F01G4.6 (Phosphate carrier protein, mitochondrial), Caenorhabditis elegans

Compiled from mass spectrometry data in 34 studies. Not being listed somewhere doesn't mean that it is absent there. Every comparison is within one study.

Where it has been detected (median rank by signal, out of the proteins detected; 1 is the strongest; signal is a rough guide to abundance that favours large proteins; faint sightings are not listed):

• gravid adult  rank 49 of 3400 (1 study)
• L4 larva  rank 62 of 3800 (2 studies, 61 to 63)
• intestine  rank 67 of 2100 (1 study)
• whole body  rank 120 of 3300 (10 studies, middle half 90 to 200)
• gonad  rank 120 of 2500 (1 study)
• whole organism  rank 180 of 3800 (7 studies, 54 to 440)
• whole animal  rank 200 of 4700 (2 studies, 40 to 370)
• young adult  rank 100 of 1100 (3 studies, 62 to 170)
• adult worm  rank 140 of 2100 (1 study)
• germline  rank 83 of 720 (1 study)
• whole body (Caenorhabditis elegans with Salmonella enterica)  rank 93 of 320 (1 study)
• whole worm  rank 350 of 1400 (1 study)
• embryo  rank 800 of 1900 (1 study)

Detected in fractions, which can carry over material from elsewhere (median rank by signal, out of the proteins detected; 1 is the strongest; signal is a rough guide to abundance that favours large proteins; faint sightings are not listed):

• L4 larva, mitochondria  rank 55 of 5900 (1 study)
• whole animal, insoluble fraction  rank 52 of 3900 (1 study)
• whole-animal lysate, insoluble fraction  rank 75 of 2700 (1 study)
• whole animal, polysomes  rank 88 of 2900 (1 study)
• larva, soluble fraction  rank 97 of 790 (1 study)
• whole-animal lysate, soluble fraction  rank 310 of 4000 (1 study)

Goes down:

• UV-B (60 mJ/cm2, 6 h) vs mock treatment, in whole L1 larvae of Caenorhabditis elegans (wild type N2): 1.9× (n=5)
• UV-B (60 mJ/cm2, 6 h) vs mock treatment, in whole L1 larvae of Caenorhabditis elegans lin-52(n771) mutants: 1.9× (n=5)
• added Sip1 vs no added chaperone, in soluble fraction of lysate from non-synchronized hsp-17 deletion Caenorhabditis elegans heated at 37 °C: 2.3× (n=4)
• day 15 vs day 1 of adulthood, wild type, in whole adult C. elegans worms: 1.7× (n=4)

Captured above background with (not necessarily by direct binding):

• ATG-18::GFP pull-down in wild-type vs N2 without GFP, in anti-GFP pull-downs from adult Caenorhabditis elegans: 20× (n=3)

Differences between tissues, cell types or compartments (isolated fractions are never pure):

• gonad vs intestine, single-worm tissue, in Caenorhabditis elegans: 1.9× lower (n=6)
• gonad vs intestine, tissue pooled from five worms, in Caenorhabditis elegans: 2.9× lower (n=4)
• gonad vs intestine, in Caenorhabditis elegans: 3.4× lower (n=3)